**Macaca mulatta Chromogranin-A (CHGA) [F6RAA1]**

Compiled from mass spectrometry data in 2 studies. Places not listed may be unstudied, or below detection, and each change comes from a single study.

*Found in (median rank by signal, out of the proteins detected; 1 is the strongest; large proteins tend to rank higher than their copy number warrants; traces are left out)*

  pituitary gland; no. 26 of 7200 (1 study)
  cerebrospinal fluid; no. 40 of 750 (1 study)
  duodenum; no. 410 of 5900 (1 study)
  ileocecum; no. 1000 of 5300 (1 study)
  cecum; no. 1400 of 6500 (1 study)
  stomach; no. 1700 of 6600 (1 study)
  superior temporal gyrus; no. 2000 of 6000 (1 study)
  supramarginal gyrus; no. 2200 of 6200 (1 study)
  hippocampus; no. 2200 of 5800 (1 study)